Homo sapiens NRBP2 – Nuclear receptor-binding protein 2

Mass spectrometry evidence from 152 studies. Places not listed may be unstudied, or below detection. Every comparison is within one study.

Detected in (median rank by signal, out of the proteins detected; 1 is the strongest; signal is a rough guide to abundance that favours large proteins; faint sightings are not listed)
LGG275 astrocytoma cells: #1000 of 5300 (1 study)
differentiated neurons: #1100 of 3200 (1 study)
brainstem: #1400 of 4000 (1 study)
iPSC-derived retinal pigment epithelium: #2200 of 7600 (1 study)
neuroepithelial stem cells: #1500 of 3200 (1 study)
prefrontal cortex: #2500 of 8500 (1 study)
white matter: #1700 of 3600 (3 studies, 1600 to 2900)
premotor cortex: #1800 of 3700 (1 study)
aortic smooth muscle cells: #2200 of 5300 (1 study)
substantia nigra: #2200 of 5000 (2 studies, 2000 to 2300)
CA1 region of hippocampus: #2300 of 5300 (1 study)
perirhinal cortex: #2200 of 4900 (1 study)
entorhinal cortex: #2200 of 4800 (1 study)
umbilical vein endothelial cells: #2700 of 6500 (1 study)
temporal lobe: #2000 of 3800 (1 study)
A-498 cells: #2900 of 7400 (1 study)
iPSC-derived astrocytes (Homo sapiens with JC polyomavirus): #3000 of 7600 (1 study)
sperm: #2800 of 6800 (2 studies, 2300 to 3400)
hippocampus: #2400 of 4800 (3 studies, 2000 to 2500)
cardiac endothelial cells: #3200 of 8400 (1 study)
olfactory bulb: #1900 of 3000 (2 studies, 1700 to 2100)
brain: #2400 of 4700 (5 studies, 680 to 3300)
KURAMOCHI cells: #2500 of 5100 (1 study)
blood outgrowth endothelial cells: #3200 of 8300 (1 study)
organotypic epidermis: #2900 of 6700 (1 study)
frontal cortex: #2600 of 5300 (2 studies, 2300 to 2800)
cerebral cortex: #2600 of 5500 (5 studies, 1700 to 3000)
dentate gyrus: #2500 of 4900 (1 study)
glioblastoma: #3300 of 8300 (2 studies, 3100 to 3500)
parietal cortex: #2200 of 3700 (1 study)
retinal pigment epithelium: #3100 of 7100 (1 study)
UPMM2 cells: #2000 of 3000 (1 study)
medulla oblongata: #2000 of 2900 (1 study)
liver spheroids: #2900 of 5900 (1 study)
liver endothelial cells: #3500 of 8400 (1 study)
temporal cortex: #2700 of 4800 (2 studies, 2300 to 3100)
iPSC-derived astrocytes: #3300 of 6800 (4 studies, 2900 to 4200)
occipital cortex: #2500 of 3800 (1 study)
temporal artery: #2600 of 4200 (1 study)
head and neck squamous cell carcinoma tumor: #3900 of 9200 (1 study)
ARPE-19 cells: #3700 of 8300 (1 study)
lung endothelial cells: #3800 of 8500 (1 study)
MRC-5 cells: #3200 of 5900 (1 study)
skin fibroblasts: #3600 of 7300 (2 studies, 2600 to 4700)
subcutaneous adipose tissue: #2700 of 3900 (1 study)
kidney endothelial cells: #4000 of 8500 (1 study)
ovarian tumor: #4100 of 8900 (1 study)
kidney: #3500 of 6400 (1 study)
liver: #3200 of 5100 (3 studies, 2800 to 3400)
MDA-MB-231 cells: #4300 of 9400 (1 study)
hippocampal graft (Homo sapiens with Mus musculus): #3900 of 7600 (1 study)
MRC-5 cells (Homo sapiens with Simian adenovirus Y25 with Severe acute respiratory syndrome coronavirus 2): #3400 of 5900 (1 study)
skin tumor: #3600 of 6500 (1 study)
iPSC-derived neuronal cells: #3900 of 7600 (1 study)
aortic endothelial cells: #4200 of 8600 (1 study)
cerebral organoids: #3900 of 7500 (3 studies, 3700 to 4200)
PC-3 cells: #4300 of 9000 (1 study)
U251 cells: #3700 of 6500 (2 studies, 3600 to 3800)
breast: #3900 of 7300 (1 study)
midbrain organoids: #3600 of 6300 (1 study)
iPSC-derived cardiomyocytes: #4400 of 8800 (2 studies, 4300 to 4500)
AsPC-1 cells: #3900 of 6700 (1 study)
bronchial epithelial cells (Homo sapiens with Severe acute respiratory syndrome-related coronavirus): #3500 of 5400 (1 study)
skin organoid epidermis: #4100 of 7100 (1 study)
dermal fibroblasts: #3800 of 5800 (3 studies, 3700 to 4000)
cortical organoids: #3900 of 6100 (1 study)
induced neurons: #4400 of 7600 (3 studies, 4200 to 4700)
brain endothelial cells: #4700 of 8500 (1 study)
22Rv1 cells: #4000 of 6000 (2 studies, 3300 to 4600)
HUVEC: #4800 of 8900 (2 studies, 4100 to 5500)
endothelial colony forming cells: #4700 of 8300 (1 study)
K562 cells: #4500 of 7700 (2 studies, 4300 to 4800)
cultured adipocytes: #4000 of 6000 (1 study)
telencephalic organoids: #4000 of 5900 (1 study)
lung: #5200 of 9800 (2 studies, 4800 to 5600)
IMR-90 cells: #4600 of 7500 (1 study)
iPSC-derived dopaminergic neurons: #5000 of 8800 (1 study)
dermal microvascular endothelial cells: #4300 of 6500 (1 study)
thoracic aorta: #4500 of 6800 (1 study)
placenta barrier model: #4600 of 7000 (1 study)
kidney tubular epithelial cells: #5300 of 9200 (1 study)
SUM159PT cells: #4500 of 6400 (1 study)
medulloblastoma: #5100 of 8200 (1 study)
melanoma: #4800 of 7300 (1 study)
medulloblastoma tumor: #5100 of 8300 (1 study)
U2OS cells: #5300 of 8700 (3 studies, 3800 to 6700)
NCI-H660 cells: #5600 of 9500 (1 study)
OCI-Ly1 cells: #5100 of 7900 (1 study)
renal proximal tubular epithelial cells (Homo sapiens with BK polyomavirus): #5000 of 7500 (1 study)
MV4-11 cells: #5300 of 8400 (2 studies, 4100 to 6500)
renal proximal tubular epithelial cells: #5100 of 7500 (1 study)
MEL202 R625G-DEG cells: #5200 of 7900 (1 study)
cholangiocytes: #5100 of 7500 (1 study)
Merkel cell carcinoma xenograft tumor (Homo sapiens with Mus musculus): #6200 of 11000 (1 study)
HFFF-TERT fibroblasts (Homo sapiens with Human betaherpesvirus 5): #5300 of 7800 (1 study)
fibroblasts: #5100 of 7300 (1 study)
urothelial cells: #5200 of 7500 (1 study)
MCF7 cells: #5800 of 8900 (1 study)
iPSC-derived neural cells: #5800 of 8300 (1 study)
colorectal tumor: #6400 of 10000 (1 study)
SK-MEL-28 cells: #7000 of 11000 (1 study)
prostate cancer cells: #6600 of 9600 (1 study)
1321N1 cells: #7500 of 11000 (1 study)

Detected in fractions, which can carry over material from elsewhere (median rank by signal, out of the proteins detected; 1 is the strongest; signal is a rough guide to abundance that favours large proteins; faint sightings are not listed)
brain white matter, myelin: #290 of 4600 (1 study)
spinal cord, synaptoneurosomes: #1200 of 5500 (1 study)

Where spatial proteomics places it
cytosol: U2OS cells, SGBS adipocytes, SGBS preadipocytes, iNeurons

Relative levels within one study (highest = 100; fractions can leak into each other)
HCC1569 cells 100, HCC1937 cells 55, BT-549 cells 54, SK-BR-3 cells 50, down to LCC2 cells 24
T47D cells 100, MDA-MB-157 cells 89, HCC1143 cells 45, SUM149PT cells 41, down to BT-20 cells 34
HCC2157 cells 100, BT-549 cells 49, HCC1937 cells 48, HCC1599 cells 40, down to SUM185PE cells 24
RCH-ACV cells 100, HAL-01 cells 84, KARPAS-45 cells 78, NALM-6 cells 76, down to SEM cells 18
stromal vascular fraction 100, white adipose tissue 62, adipocytes 41

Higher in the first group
22Rv1 prostate cancer cells vs benign RWPE-1 cells, both in MEM [human 22Rv1 prostate cancer cells vs human RWPE-1 benign prostate epithelial cells]: 4× (n=3)
ITM2B knockdown vs control [migrasomes purified from human 786-O renal carcinoma cells]: 1.5× (n=3)
bleomycin (60 ug/mL, 72 h) vs DMSO control [human A549 lung adenocarcinoma cells]: 1.8× (n=5)
STBD1 siRNA knockdown vs control siRNA [human clear cell renal cell carcinoma (ccRCC) cell line cells]: 3× (n=3)
cortical organoids (IDMA medium) vs undifferentiated iPSCs [10-week cortical organoids differentiated from human induced pluripotent stem cells vs human induced pluripotent stem cells (UCLiOO017-A-1 line)]: quantified only in IDMA organoid (n=3)
cortical organoids (BrainPhys medium) vs undifferentiated iPSCs [10-week cortical organoids differentiated from human induced pluripotent stem cells vs human induced pluripotent stem cells (UCLiOO017-A-1 line)]: quantified only in BrainPhys organoid (n=3)
non-peripartum cardiomyopathy vs healthy donors [left ventricular myocardium of adult women]: 1.3× (n=4)
chronic heat stress 39 °C for 4 days vs 37 °C, Hsp90α knockout [human HEK293T cells]: 1.6× (n=3)
chronic heat stress 39 °C for 4 days vs 37 °C, Hsp90β knockout [human HEK293T cells]: 2.1× (n=3)
PHD2 and GSTP1 double knockout vs control [human HT29 colorectal cancer cells]: 1.8× (n=3)
replicative senescent vs proliferative, both ATP-supplemented [NP-40-insoluble fraction of human IMR90 lung fibroblasts]: 1.6× (n=4)
replicative senescent vs proliferative [NP-40-soluble fraction of human IMR90 lung fibroblasts]: 1.6× (n=4)
serum starvation (0.01% FBS, 1 day) vs complete medium [proliferative early-passage human IMR90 lung fibroblasts]: 1.6× (n=3)
replicative senescence vs proliferative [human IMR90 lung fibroblasts]: 1.6× (n=4)
replicative senescence vs proliferative, both treated with 8 uM Bortezomib for 4 h [human IMR90 lung fibroblasts]: 1.6× (n=4)
Ngn2-induced neurons (18 days) vs hiPSCs [human hiPSC-derived Ngn2-induced neurons vs human hiPSCs]: 34× (n=2)
day 2 vs day 0 of neuronal differentiation [H9 human embryonic stem cells differentiating into induced neurons by NGN2 induction]: 2× (n=2)
day 4 vs day 0 of neuronal differentiation [H9 human embryonic stem cells differentiating into induced neurons by NGN2 induction]: 1.9× (n=2)
day 6 vs day 0 of neuronal differentiation [H9 human embryonic stem cells differentiating into induced neurons by NGN2 induction]: 2.6× (n=2)
day 8 vs day 0 of neuronal differentiation [H9 human embryonic stem cells differentiating into induced neurons by NGN2 induction]: 4.4× (n=2); this study has 2 more such comparisons
day 7 of neuronal induction vs undifferentiated iPSCs [human iPSC-derived cells carrying doxycycline-inducible NGN2, cultured feeder-free]: 17× (n=3)
day 14 of neuronal induction vs undifferentiated iPSCs [human iPSC-derived cells carrying doxycycline-inducible NGN2, cultured feeder-free]: 22× (n=3)
day 60 vs day 5 of maturation, wild type [human iPSC-derived cardiomyocytes]: quantified only in WT day 60 flat (n=3)
day 60 vs day 5 of maturation, cTnC D65A mutant [human iPSC-derived cardiomyocytes]: quantified only in D65A day 60 flat (n=3)
hepatocellular carcinoma tumor vs adjacent non-tumor tissue [liver tissue from patients with hepatocellular carcinoma]: 1.7× (n=124)
STARD7 shRNA knockdown vs control shRNA [human MCF7 breast cancer cells]: quantified only in STARD7 knockdown (n=3)
day 120 vs day 40 in hSYN1::dTomato+ neurons [hSYN1::dTomato-positive cells FACS-sorted from telencephalic organoids grown from human H9 dual reporter stem cells]: 1.6× (n=3)
RMC-7977 (168 h) vs DMSO [human PANC-1 pancreatic cancer cells]: 1.9× (n=3)
PC3 prostate cancer cells vs benign RWPE-1 cells, both in MEM [human PC3 prostate cancer cells vs human RWPE-1 benign prostate epithelial cells]: 2.9× (n=3)
day 3 vs day 0 of neuronal induction, 2D culture [human ReNcell neural stem cells differentiated into neurons]: 3.1× (n=2)
day 8 vs day 0 of neuronal induction, 2D culture [human ReNcell neural stem cells differentiated into neurons]: 5.3× (n=2)
day 18 vs day 0 of neuronal induction, 2D culture [human ReNcell neural stem cells differentiated into neurons]: 3× (n=2)
day 3 vs day 0 of neuronal induction, 3D culture [human ReNcell neural stem cells differentiated into neurons]: 2.5× (n=2); this study has 2 more such comparisons
palbociclib 6 days vs 2 days [human RPE1 cells arrested in G1 with palbociclib]: 1.9× (n=3)
differentiated vs undifferentiated, wild type [human SH-SY5Y neuroblastoma cells]: 3.3× (n=3)
differentiation for 10 days vs undifferentiated, wild type [human SH-SY5Y neuroblastoma cells]: 1.7× (n=3)

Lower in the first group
adrenocortical tumour vs normal adrenal tissue [adrenal gland tissue from children]: 1.8× (n=32)
c9+FTLD-TDP vs healthy control [brain tissue from human donors]: 2.1× (n=10)
triple-negative breast tumor vs matched adjacent non-tumor tissue [surgically resected breast tissue from patients with triple-negative breast cancer]: 2× (n=9)
CB039 (24 h) vs DMSO [human HCT-116 colon cancer cells]: 2.5× (n=4)
CB093 (24 h) vs DMSO [human HCT-116 colon cancer cells]: 2.3× (n=4)
chronic heat stress 39 °C for 1 day vs 37 °C, wild type [human HEK293T cells]: 2.2× (n=3)
HCMV infection (48 h) vs mock, in wild-type cells [human HFF-1 foreskin fibroblasts]: 1.8× (n=4)
HCMV infection (72 h) vs mock, in wild-type cells [human HFF-1 foreskin fibroblasts]: 2.3× (n=4)
iPSC 201B7 vs parental dermal fibroblasts [human induced pluripotent stem cells 201B7 vs human dermal fibroblasts HDF1388 in culture]: 9.4× (n=3)
IFN-γ (48 h) vs no IFN-γ, both with negative control siRNA [human NCI-H1944 lung adenocarcinoma cells]: 1.3× (n=3)
48 h after enzymatic dissociation vs undissociated monolayer [human induced pluripotent stem cell-derived retinal pigment epithelium monolayers]: 1.7× (n=3)
temozolomide for 6 days vs untreated [human U251 glioblastoma cells under continuous temozolomide treatment]: 1.7× (n=5)
temozolomide for 21 days vs untreated [human U251 glioblastoma cells under continuous temozolomide treatment]: 1.8× (n=5)
reconditioning with whole blood vs decellularized [tissue-engineered human veins]: 1.4× (n=15)

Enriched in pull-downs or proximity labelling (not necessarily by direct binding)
FLAG-STREP-Elongin-C/MYC-Elongin-B pull-down vs FLAG-STREP empty vector pull-down [anti-FLAG/STREP affinity purifications from human HEK293T cells]: quantified only in Elongin-C bait (n=3)

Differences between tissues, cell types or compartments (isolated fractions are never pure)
primary adipocytes vs stromal vascular fraction [Homo sapiens]: 2.5× lower (n=7)
density fraction 4 (endo-lysosomal-enriched EVs) vs fraction 1 (plasma membrane-enriched EVs) [extracellular vesicles isolated by density gradient from postmortem brain tissue of individuals with Alzheimer's disease]: 2.3× higher (n=8)
density fraction 8 vs fraction 1 [extracellular vesicles isolated by density gradient from postmortem brain tissue of individuals with Alzheimer's disease]: 2.1× higher (n=5)
nucleus vs cytosol, resting cells [Homo sapiens CD4+ T cells]: 7.4× lower (n=3)
membrane/organelle fraction vs cytosol, resting cells [Homo sapiens CD4+ T cells]: 4.4× lower (n=3)
isolated cerebral vessels vs bulk cortical tissue [cortical brain tissue of healthy adult humans]: 3.6× lower (n=4)
neurites vs somata, wild-type ZNF804A [Homo sapiens iPSC-derived cortical neurons]: 1.6× higher (n=5)
KURAMOCHI vs OVSAHO cells [Homo sapiens]: 2.2× higher (n=6)
KURAMOCHI vs NIHOVCAR3 cells [Homo sapiens]: quantified only in KURAMOCHI (n=6)
CD44-negative GLAST-negative oligodendrocyte-like cells vs CD44-positive GLAST-positive astrocyte-like cells [sorted cells of the IDH1-mutant astrocytoma-derived line LGG275 after growth factor withdrawal]: 3.4× lower (n=3)

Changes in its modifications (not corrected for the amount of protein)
S209 phosphorylation (Q9NSY0): 10% serum (10 min) vs untreated [human cardiac myocytes (HCM) in culture]: 2.9× higher (n=4)
S209 phosphorylation (Q9NSY0): trametinib (1 µM, 2 h) vs DMSO [human WM239a melanoma cells stably expressing BRAF V600E]: 3.5× lower (n=4)
S22 phosphorylation (Q9NSY0): hydrocortisone (2.75 µM, 48 h) vs vehicle [human H1944 lung adenocarcinoma cells grown after hormone deprivation]: 4× higher (n=3)
S22 phosphorylation (Q9NSY0): okadaic acid vs untreated [human retinal pigment epithelial cells]: 1.4× lower (n=3)
S22 phosphorylation (Q9NSY0): DYRK1B-SFB overexpression (doxycycline, 36 h) vs DYRK1B control line [human RPE1 epithelial cells]: 2× higher (n=2)
S22 phosphorylation (Q9NSY0): 2 µM rosiglitazone vs solvent control [differentiated human SGBS adipocytes at day 12]: 1.7× higher (n=4)
T409 phosphorylation (Q9NSY0): MRTX1257 (72 h) vs DMSO [human NCI-H358 lung cancer cells]: 1.3× higher (n=4)
T409 phosphorylation (Q9NSY0): MRTX1257 (72 h) vs DMSO [human SW837 colorectal cancer cells]: 1.6× higher (n=4)
T409 and/or T411 phosphorylation (Q9NSY0): CT45 siRNA vs control siRNA, carboplatin [human 59M ovarian cancer cells]: 1.9× higher (n=4)
T409 and/or T411 phosphorylation (Q9NSY0): ETC-159 (56 h) vs vehicle [orthotopic xenograft tumours of human HPAF-II pancreatic cancer cells in NSG mice]: 2× higher (n=5)
T411 phosphorylation (Q9NSY0): 10% serum (10 min) vs untreated [human cardiac myocytes (HCM) in culture]: 3.6× lower (n=4)
T411 phosphorylation (Q9NSY0): 2 µM rosiglitazone vs solvent control [differentiated human SGBS adipocytes at day 12]: 1.6× higher (n=4)
T411 phosphorylation (Q9NSY0): differentiated adipocytes (solvent) vs preadipocytes [differentiated human SGBS adipocytes at day 12 vs human SGBS preadipocytes]: 1.7× lower (n=4)